**Felis catus VCL Vinculin**

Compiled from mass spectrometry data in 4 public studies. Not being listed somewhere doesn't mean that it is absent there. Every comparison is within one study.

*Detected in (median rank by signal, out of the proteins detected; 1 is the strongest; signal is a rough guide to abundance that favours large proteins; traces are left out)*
- heart — rank 74 of 530 (1 study)
- blood serum — rank 190 of 1600 (1 study)
- adipose tissue — rank 140 of 350 (1 study)
- skeletal muscle — rank 540 of 2100 (1 study)
- connective tissue — rank 540 of 1800 (1 study)
- oocytes — rank 1000 of 3200 (1 study)